**sftb-1 – Splicing factor 3B subunit 1 domain-containing protein in Caenorhabditis elegans**

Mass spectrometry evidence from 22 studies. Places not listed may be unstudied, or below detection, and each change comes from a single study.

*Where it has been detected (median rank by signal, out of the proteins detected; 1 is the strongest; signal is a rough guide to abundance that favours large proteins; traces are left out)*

- adult worm: rank 260 of 2100 (1 study)
- gonad: rank 640 of 2500 (1 study)
- embryo: rank 630 of 1900 (1 study)
- young adult: rank 1100 of 5200 (2 studies, 1000 to 1200)
- whole animal: rank 1200 of 4700 (4 studies, 870 to 1400)
- whole body: rank 1000 of 3300 (6 studies, 660 to 2300)
- whole organism: rank 1600 of 4500 (5 studies, 1100 to 1800)

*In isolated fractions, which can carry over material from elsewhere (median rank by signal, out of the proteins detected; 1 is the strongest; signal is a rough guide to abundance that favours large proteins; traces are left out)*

- whole-animal lysate, insoluble fraction: rank 710 of 2700 (1 study)
- whole animal, insoluble fraction: rank 970 of 3900 (1 study)

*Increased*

- insoluble protein aggregates from Caenorhabditis elegans; day 6 vs day 0, wild type: 1.9-fold (n=3)

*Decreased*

- single whole adult Caenorhabditis elegans worms; adult day 5 vs adult day 1: 2.1-fold (n=11)
- soluble fraction of lysate from non-synchronized hsp-17 deletion Caenorhabditis elegans heated at 37 °C; added Sip1 vs no added chaperone: 1.9-fold (n=4)

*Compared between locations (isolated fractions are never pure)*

- Caenorhabditis elegans; gonad vs intestine, single-worm tissue: 19-fold higher (n=6)
- Caenorhabditis elegans; gonad vs intestine, tissue pooled from five worms: 4.1-fold higher (n=4)
- Caenorhabditis elegans; gonad vs intestine: 6.2-fold higher (n=3)